Title: Mycobacterium tuberculosis Superoxide dismutase [Fe] (sodB)

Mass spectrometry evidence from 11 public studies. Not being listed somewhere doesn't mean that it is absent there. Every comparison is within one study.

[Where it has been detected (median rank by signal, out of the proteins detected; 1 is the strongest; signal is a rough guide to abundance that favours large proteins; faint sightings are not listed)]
* cultured cells  rank 110 of 2000 (11 studies, middle half 63 to 250)

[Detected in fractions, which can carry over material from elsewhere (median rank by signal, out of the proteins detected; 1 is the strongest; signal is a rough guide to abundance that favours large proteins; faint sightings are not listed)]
* cultured cells, culture medium  rank 39 of 780 (1 study)

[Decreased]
* cell lysate of Mycobacterium tuberculosis clinical isolate S169 cultures; acid stress pH 4.5 vs pH 6.5: 3.2-fold (n=3)